## Flavobacterium johnsoniae Fjoh_0521, Ribonucleoside-diphosphate reductase

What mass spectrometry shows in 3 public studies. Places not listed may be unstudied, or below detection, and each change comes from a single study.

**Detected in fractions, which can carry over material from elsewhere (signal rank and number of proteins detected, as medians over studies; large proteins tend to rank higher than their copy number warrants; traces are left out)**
- cultured cells, soluble fraction | rank 180 of 2400 (1 study)
- cultured cells, membranes | rank 410 of 1700 (2 studies, 380 to 440)
- cultured cells, outer membrane | rank 490 of 1800 (1 study)